== N-Gluconyl ethanolamine ==

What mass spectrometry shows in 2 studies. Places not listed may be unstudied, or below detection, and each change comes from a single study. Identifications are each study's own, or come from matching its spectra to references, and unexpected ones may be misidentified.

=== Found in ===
feces (Mus musculus) — 1 study
CD8+ T cells (Mus musculus) — 1 study

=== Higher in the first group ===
high-cellulose purified diet with 8% inulin vs low-fiber purified diet, both with anti-PD-1, in feces of female C57BL/6J mice bearing subcutaneous tumors: 2.7-fold (n=6)